PAK4 – Non-specific serine/threonine protein kinase, Chlorocebus sabaeus

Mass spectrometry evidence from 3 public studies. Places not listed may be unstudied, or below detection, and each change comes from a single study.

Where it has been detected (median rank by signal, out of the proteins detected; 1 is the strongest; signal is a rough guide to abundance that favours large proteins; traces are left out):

- COS-7 cells — #2600 of 7900 (1 study)
- Vero E6 cells — #2400 of 6100 (1 study)
- Vero E6 cells (Chlorocebus sabaeus with Severe acute respiratory syndrome coronavirus 2) — #2400 of 5300 (2 studies)